== Bos taurus Far upstream element binding protein 1 (FUBP1) ==

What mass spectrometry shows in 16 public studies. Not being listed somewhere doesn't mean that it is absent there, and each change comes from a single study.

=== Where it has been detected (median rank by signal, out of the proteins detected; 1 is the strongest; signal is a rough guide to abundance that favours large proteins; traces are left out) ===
MDBK cells — no. 86 of 3100 (1 study)
MDBK cells (Bos taurus with Caprine alphaherpesvirus 1) — no. 91 of 3100 (1 study)
testis — no. 280 of 4400 (1 study)
rumen epithelium — no. 360 of 3000 (1 study)
cumulus cells — no. 330 of 2100 (1 study)
granulosa cells — no. 490 of 4100 (1 study)
endometrial epithelial cells — no. 350 of 1700 (1 study)
blastocyst — no. 400 of 2200 (2 studies, 390 to 410)
arcuate nucleus — no. 580 of 4300 (1 study)
anterior pituitary — no. 630 of 3800 (1 study)
corpus luteum — no. 430 of 1700 (1 study)
myoblasts — no. 790 of 4800 (1 study)
kidney — no. 990 of 5200 (1 study)

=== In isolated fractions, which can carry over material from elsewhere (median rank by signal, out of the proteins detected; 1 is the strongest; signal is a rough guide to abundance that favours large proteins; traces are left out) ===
endometrium, decellularized extracellular matrix — no. 370 of 1900 (1 study)
oviduct, decellularized extracellular matrix — no. 660 of 2500 (1 study)

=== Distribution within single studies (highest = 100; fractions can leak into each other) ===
endometrium decellularized extracellular matrix 100, oviduct decellularized extracellular matrix 51, ovarian cortex decellularized extracellular matrix 43, ovarian medulla decellularized extracellular matrix 26

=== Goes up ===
pools of 4 in vivo-developed embryos from Holstein donor cows | blastocyst vs 8-12 cell stage | quantified only in blastocyst (n=4)

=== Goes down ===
culture medium of knee articular cartilage explants from 1-2-week-old calves | injury plus cytokines vs untreated | 3.1x (n=3)
primary bovine myoblast lines derived from skeletal muscle and expanded in culture | conventional differentiation medium vs undifferentiated myoblasts in myoblast medium | 2.5x (n=2)

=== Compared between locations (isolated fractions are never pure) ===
Bos taurus decellularized extracellular matrix | endometrium vs oviduct | 1.9x higher (n=10)
Bos taurus decellularized extracellular matrix | ovarian cortex vs ovarian medulla | 1.6x higher (n=10)